Title: Drosophila melanogaster Dmel\CG5989, GH26459p

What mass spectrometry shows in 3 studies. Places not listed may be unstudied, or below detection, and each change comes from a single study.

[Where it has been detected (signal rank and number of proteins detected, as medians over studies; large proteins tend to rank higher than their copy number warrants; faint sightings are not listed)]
• prepupa — rank 1200 of 6900 (1 study)
• testis — rank 2400 of 5700 (1 study)

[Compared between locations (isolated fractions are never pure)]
• jump muscle vs flight muscle [Drosophila melanogaster]: 4.1× lower (n=2)